Histidine--tRNA ligase, mitochondrial (HARS2), Homo sapiens (entries 1 to 208 of 626)

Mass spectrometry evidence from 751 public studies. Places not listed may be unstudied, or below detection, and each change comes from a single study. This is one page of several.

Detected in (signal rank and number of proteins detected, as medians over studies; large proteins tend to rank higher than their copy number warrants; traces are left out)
• NCI-H660 cells — #520 of 9500 (1 study)
• MFM223 and MDA-MB-231 cells — #500 of 6900 (1 study)
• anus — #330 of 2600 (1 study)
• iPSC-derived midbrain progenitor cells — #660 of 6700 (1 study)
• Mast97 cells — #790 of 8700 (1 study)
• MAST109 cells — #820 of 8700 (1 study)
• KCNR cells — #830 of 8700 (1 study)
• pancreatic β-like cell spheroids — #470 of 2400 (1 study)
• iPSC-derived cardiomyocytes — #830 of 6500 (3 studies, 800 to 2800)
• tumor pericytes — #800 of 5600 (1 study)
• HEL cells — #850 of 5500 (1 study)
• SEM cells — #1000 of 8100 (1 study)
• N/TERT-1 keratinocytes — #1100 of 6900 (1 study)
• BE(2)-C cells — #1200 of 7400 (1 study)
• BJ-5ta cells — #1200 of 6400 (1 study)
• proximal tubular epithelial cells — #1200 of 6400 (1 study)
• skull bone marrow — #1000 of 4300 (1 study)
• patient-derived tumoroids — #1300 of 6600 (1 study)
• colorectal tumor — #1400 of 8000 (2 studies, 1400 to 1500)
• Huh7 cells (Homo sapiens with SARS coronavirus) — #1300 of 6500 (1 study)
• D283 Med cells — #1600 of 9600 (1 study)
• gingival epithelial cells — #570 of 1100 (1 study)
• DKFZ-BT40 cells — #1300 of 5600 (1 study)
• prostate tumor orthograft (Homo sapiens with Mus musculus) — #930 of 3000 (1 study)
• NCI-H292 cells — #1300 of 6000 (1 study)
• occipital artery — #1100 of 4200 (1 study)
• left atrium — #1300 of 5300 (1 study)
• SF188 cells — #930 of 2800 (1 study)
• JHOC-5 cells — #1500 of 6900 (2 studies, 1200 to 1700)
• pericytes — #1400 of 6500 (1 study)
• MCF7-TR cells — #1000 of 3100 (1 study)
• cancer cell lines — #1500 of 6900 (2 studies, 1300 to 1600)
• right atrium — #1300 of 5200 (2 studies, 1200 to 1400)
• iPSC-derived cortical neurons — #1300 of 5500 (2 studies, 830 to 1900)
• OVSAHO cells — #1300 of 5000 (1 study)
• retinal pigment epithelium — #1600 of 7100 (1 study)
• Huh7 cells (Homo sapiens with MERS coronavirus) — #1500 of 6900 (1 study)
• glioblastoma stem cells — #920 of 2500 (1 study)
• BT-549 cells — #1400 of 5900 (4 studies, 420 to 2200)
• heart — #1300 of 4300 (2 studies, 1100 to 1400)
• MCF7 and T47D cells — #1600 of 7400 (1 study)
• anterior lens capsule — #1400 of 5500 (1 study)
• left ventricle — #1400 of 5000 (5 studies, 960 to 1600)
• prostate — #1400 of 4700 (2 studies, 410 to 2300)
• KM12SM cells — #1600 of 6700 (1 study)
• induced hepatocytes — #1500 of 5900 (1 study)
• U-87 MG cells — #1700 of 7400 (3 studies, 730 to 4400)
• cortical plate — #1000 of 2600 (1 study)
• pericytes (Homo sapiens with Severe acute respiratory syndrome coronavirus 2) — #1600 of 6500 (1 study)
• interventricular septum — #1500 of 5400 (1 study)
• H441 cells — #1800 of 7600 (3 studies, 1800 to 3300)
• cervical squamous cell carcinoma cells — #1600 of 6300 (1 study)
• heart left ventricle — #1500 of 5500 (3 studies, 1200 to 1700)
• T cells — #1400 of 4400 (3 studies, 850 to 3300)
• DAOY cells — #1600 of 5900 (2 studies, 1200 to 2000)
• lymphoma cell lines — #2000 of 9100 (1 study)
• bone marrow plasma cells — #1500 of 4900 (2 studies, 820 to 2100)
• Ishikawa cells — #1700 of 6800 (1 study)
• UMRC-2 cells — #1000 of 2400 (1 study)
• cultured cancer cells — #1900 of 8300 (1 study)
• foreskin fibroblasts — #1800 of 7200 (1 study)
• mammary epithelial and breast cancer cell lines — #1400 of 4300 (1 study)
• pericytes (Homo sapiens with Human immunodeficiency virus 1 with Severe acute respiratory syndrome coronavirus 2) — #1700 of 6500 (1 study)
• ventricular zone — #1100 of 2600 (1 study)
• SW1463 cells — #2000 of 8600 (1 study)
• T-REx-293 cells — #2100 of 8900 (1 study)
• SK-MEL-2 cells — #1800 of 6600 (1 study)
• KURAMOCHI cells — #1600 of 5100 (1 study)
• A549 cells (Homo sapiens with Human adenovirus C serotype 5) — #1700 of 5600 (1 study)
• 786-O cells — #890 of 1600 (1 study)
• pancreatic cancer cells — #1800 of 6300 (3 studies, 1600 to 2500)
• skeletal muscle — #1500 of 4400 (4 studies, 790 to 3000)
• T47D cells — #1500 of 4300 (8 studies, middle half 1200 to 1800)
• iPSC-derived neural cells — #2100 of 8300 (1 study)
• left ventricle myocardium — #1200 of 2700 (2 studies, 1100 to 1300)
• LNCaP cells — #1800 of 6100 (6 studies, 440 to 2500)
• KM12C cells — #1900 of 6800 (1 study)
• cerebral organoids — #1900 of 6800 (4 studies, 1500 to 4300)
• right ventricle myocardium — #1200 of 2600 (1 study)
• adrenal gland — #1800 of 6300 (3 studies, 1400 to 2000)
• LS180 cells — #2400 of 11000 (1 study)
• Calu-3 cells (Homo sapiens with Severe acute respiratory syndrome coronavirus 2) — #2000 of 7400 (3 studies, 1600 to 3100)
• MCF10A cells — #1800 of 6000 (8 studies, middle half 1100 to 2200)
• skull — #1700 of 5100 (1 study)
• SK-MEL-28 cells — #2400 of 11000 (1 study)
• mammary xenograft tumor (Homo sapiens with Mus musculus) — #2100 of 8100 (1 study)
• NALM-6 cells — #2100 of 8100 (1 study)
• hTERT RPE-1 cells — #2100 of 7800 (2 studies, 750 to 3400)
• IMR-90 cells — #2000 of 7500 (1 study)
• CD4+ CAR-T cells — #1700 of 5100 (1 study)
• CaOV3 cells — #1700 of 5000 (1 study)
• astrocytes (Homo sapiens with Severe acute respiratory syndrome coronavirus 2) — #1800 of 5600 (1 study)
• head and neck squamous cell carcinoma tumor — #2300 of 9200 (1 study)
• iPSC-derived dopaminergic neurons — #2300 of 8800 (1 study)
• astrocytes (Homo sapiens with Human immunodeficiency virus 1 with Severe acute respiratory syndrome coronavirus 2) — #1800 of 5600 (1 study)
• decidua — #1100 of 1900 (1 study)
• Hep3B2.1-7 cells — #2000 of 6600 (1 study)
• BT-20 cells — #2200 of 8100 (1 study)
• BT-474 cells — #1900 of 5800 (4 studies, 970 to 2900)
• vertebra bone marrow — #1800 of 5400 (1 study)
• melanoma — #2100 of 7400 (2 studies, 1500 to 2800)
• Caki-1 cells — #1200 of 2200 (1 study)
• temporal artery — #1600 of 4200 (1 study)
• DKFZ-BT66 cells — #1900 of 5700 (1 study)
• CD4+ T cells — #2200 of 7700 (2 studies, 1400 to 3000)
• embryoid bodies — #2100 of 7200 (1 study)
• A375R cells — #1900 of 5600 (1 study)
• 1321N1 cells — #2600 of 11000 (1 study)
• MNT-1 cells — #1900 of 5800 (2 studies, 1200 to 2700)
• Flp-In T-REx 293 cells — #2300 of 8300 (1 study)
• SH-SY5Y cells — #2200 of 7500 (12 studies, middle half 1800 to 2500)
• MEL202 R625G-DEG cells — #2300 of 7900 (1 study)
• choroid plexus organoids — #2100 of 6300 (1 study)
• left atrial appendage — #1200 of 2200 (1 study)
• Calu-3 cells — #2200 of 7400 (2 studies, 1400 to 3100)
• pelvis bone marrow — #1900 of 5500 (1 study)
• SK-N-SH cells (Homo sapiens with Severe acute respiratory syndrome coronavirus 2) — #1800 of 4600 (1 study)
• OV231 cells — #2200 of 7200 (1 study)
• Huh1 cells — #2000 of 5900 (2 studies, 1900 to 2100)
• RPMI-8226 cells — #2100 of 6200 (2 studies, 1500 to 2600)
• giant cell tumor of bone cells — #2200 of 7000 (1 study)
• OVCAR-3 cells — #2400 of 8700 (2 studies, 2000 to 2900)
• A549-hACE2 cells — #2200 of 6700 (1 study)
• SNU-423 cells — #2100 of 6600 (1 study)
• prostate cancer cells — #2200 of 7100 (3 studies, 690 to 2700)
• A549-hACE2 cells (Homo sapiens with Severe acute respiratory syndrome coronavirus 2) — #2200 of 6700 (1 study)
• ARPE-19 cells — #2200 of 6600 (2 studies, 1100 to 3200)
• iPSC-derived endothelial cells — #2200 of 6700 (1 study)
• lung adenocarcinoma cells — #2300 of 7100 (2 studies, 1000 to 3500)
• iPSC-derived neuronal cells — #2300 of 7600 (1 study)
• EA.hy926 cells — #2400 of 7900 (2 studies, 1600 to 3200)
• cultured breast cell line — #2300 of 6900 (1 study)
• PSN1 cells — #2600 of 8900 (1 study)
• vertebra — #2100 of 5700 (1 study)
• breast tumor — #1900 of 4700 (4 studies, 1400 to 3100)
• skin tumor — #2200 of 6500 (1 study)
• kidney tubules — #2000 of 5000 (1 study)
• MDA-MB-468 cells — #2200 of 6200 (4 studies, 1500 to 2300)
• MCF-7 cells — #2100 of 5600 (24 studies, middle half 1800 to 2600)
• BJ fibroblasts — #1400 of 2500 (1 study)
• UPMM3 cells — #1600 of 3200 (1 study)
• A673 cells — #2200 of 5900 (2 studies, 1600 to 2700)
• SNU-C5 cells (Homo sapiens with Escherichia coli) — #2700 of 9100 (1 study)
• HT-29 cells — #2600 of 8300 (4 studies, 600 to 3100)
• skin — #2000 of 5200 (1 study)
• SK-MEL-147 cells — #2500 of 8000 (1 study)
• epithelial cells — #1500 of 2900 (1 study)
• RD cells — #2500 of 7700 (2 studies, 1900 to 3100)
• SK-N-BE(2)-C cells — #2000 of 4700 (1 study)
• LS1034 cells — #2500 of 7900 (1 study)
• mesangial cells — #2400 of 6800 (1 study)
• A375 cells — #2200 of 6200 (10 studies, middle half 2000 to 3100)
• induced neurons — #2400 of 6700 (4 studies, 1700 to 3200)
• HCC1937 cells — #1800 of 4100 (1 study)
• CD34+ hematopoietic stem/progenitor cells — #2400 of 7000 (1 study)
• kidney tubulointerstitium — #2400 of 6800 (1 study)
• WM239A cells — #2400 of 7200 (1 study)
• PNT1A cells — #2100 of 5300 (1 study)
• GSC456 glioblastoma stem cells — #2400 of 7000 (1 study)
• Huh7 cells (Homo sapiens with Severe acute respiratory syndrome coronavirus 2) — #2600 of 7600 (1 study)
• HEK293 Flp-In cells — #2700 of 8400 (1 study)
• iPSC-derived macrophages — #2100 of 5300 (3 studies, 1800 to 3100)
• right atrial appendage — #1900 of 3900 (1 study)
• valve interstitial cells — #2600 of 7600 (1 study)
• Huh7 cells — #2500 of 7400 (9 studies, middle half 1600 to 2800)
• brain organoids (Homo sapiens with Oropouche virus) — #2200 of 5200 (1 study)
• Caco-2 cells (Homo sapiens with Severe acute respiratory syndrome coronavirus 2) — #2200 of 5200 (3 studies, 2000 to 3400)
• MUTZ-3 cells — #1900 of 4200 (1 study)
• thyroid gland — #1900 of 4000 (1 study)
• SNU-C5 cells — #2700 of 8000 (1 study)
• iPSC-derived neurons — #2500 of 6900 (5 studies, 1800 to 3300)
• astrocytes — #2100 of 4800 (2 studies, 1800 to 2300)
• colon organoids — #2600 of 7500 (1 study)
• prefrontal cortex — #2800 of 8500 (1 study)
• iPSC-derived retinal pigment epithelium — #2700 of 7600 (1 study)
• SK-N-BE(2) cells — #2500 of 6600 (2 studies, 2000 to 3000)
• SK-BR-3 cells — #2300 of 5600 (1 study)
• H1299 cells — #2700 of 7500 (2 studies, 2100 to 3300)
• medulla oblongata — #1700 of 2900 (1 study)
• 1BR3-hTERT cells — #2600 of 7400 (1 study)
• HMC3 cells — #2800 of 8100 (2 studies, 2300 to 3300)
• glioma stem cells — #2600 of 7000 (3 studies, 2200 to 4300)
• IMR-32 cells — #1700 of 3200 (1 study)
• sensorimotor cortex — #1800 of 3200 (1 study)
• Caco-2 cells — #2400 of 6000 (4 studies, 1600 to 3100)
• TT cells — #2800 of 8100 (1 study)
• LP-1 cells — #2800 of 8100 (1 study)
• lung endothelial cells — #2900 of 8500 (1 study)
• testis — #1900 of 3900 (2 studies, 95 to 3800)
• HCT116 cells — #2400 of 6100 (22 studies, middle half 2200 to 2700)
• SU.86.86 cells — #2800 of 7900 (1 study)
• GAMG cells — #2600 of 7000 (2 studies, 1100 to 4100)
• kidney — #1900 of 3800 (4 studies, 1500 to 2500)
• SK-N-BE(2) cells (Homo sapiens with Human alphaherpesvirus 3) — #2300 of 5600 (1 study)
• middle temporal gyrus — #1800 of 3200 (1 study)
• CuFi-5 cells — #1900 of 3700 (1 study)
• SaOS-2 cells — #2600 of 7000 (1 study)
• A549 cells — #2700 of 7100 (20 studies, middle half 2200 to 3100)
• A-498 cells — #2700 of 7400 (1 study)
• blood outgrowth endothelial cells — #2900 of 8300 (1 study)
• HSC-6 cells — #1800 of 3200 (1 study)
• PC-3 cells — #2600 of 6400 (9 studies, middle half 2400 to 3200)
• H4 cells — #2300 of 5100 (1 study)
• colon goblet cells — #2600 of 6800 (1 study)
• colon — #2200 of 4400 (3 studies, 1700 to 3800)
• myocardium — #1700 of 2800 (1 study)
• NIH:OVCAR-3 cells — #2300 of 4900 (1 study)
• K029A cells — #2600 of 6600 (1 study)